Equus caballus F6VTD3 (SMB domain-containing protein)

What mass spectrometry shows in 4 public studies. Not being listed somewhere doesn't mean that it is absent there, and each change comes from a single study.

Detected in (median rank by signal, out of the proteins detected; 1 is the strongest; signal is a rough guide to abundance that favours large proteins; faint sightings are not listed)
• synovial fluid	rank 34 of 420 (2 studies, 29 to 40)
• blood serum	rank 33 of 110 (1 study)

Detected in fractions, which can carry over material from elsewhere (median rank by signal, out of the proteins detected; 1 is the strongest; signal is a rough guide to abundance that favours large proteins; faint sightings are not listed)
• synovial fluid, depleted of abundant proteins	rank 19 of 280 (1 study)
• blood plasma, depleted of abundant proteins	rank 160 of 930 (1 study)